**YME1L (ATP-dependent zinc metalloprotease YME1L), Drosophila melanogaster**

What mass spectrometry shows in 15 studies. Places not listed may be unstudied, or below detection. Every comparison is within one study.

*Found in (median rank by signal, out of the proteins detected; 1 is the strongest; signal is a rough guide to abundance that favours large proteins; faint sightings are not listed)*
• flight muscle	rank 640 of 2200 (1 study)
• testis	rank 1400 of 5700 (1 study)
• head	rank 1400 of 5300 (3 studies, 1400 to 2400)
• prepupa	rank 1600 of 6900 (1 study)
• larva	rank 1400 of 5100 (2 studies, 1200 to 1600)
• embryo	rank 920 of 1600 (1 study)
• whole body	rank 1700 of 4900 (2 studies, 1500 to 2000)
• male accessory gland	rank 980 of 1500 (1 study)
• S2R+ cells	rank 2900 of 4200 (1 study)

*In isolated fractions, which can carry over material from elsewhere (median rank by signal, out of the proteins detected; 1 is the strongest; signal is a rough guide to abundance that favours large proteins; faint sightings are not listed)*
• Kc167 cells, nucleus	rank 480 of 3600 (1 study)
• S2 cells, lipid droplets	rank 990 of 4100 (1 study)
• L2-4 cells, final pellet	rank 900 of 3300 (1 study)
• L2-4 cells, membranes	rank 1100 of 3900 (1 study)

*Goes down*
• salm knockdown vs wild type, in indirect flight muscles of adult Drosophila melanogaster: 2.6-fold (n=2)

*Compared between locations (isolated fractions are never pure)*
• jump muscle vs flight muscle, in Drosophila melanogaster: 4-fold lower (n=2)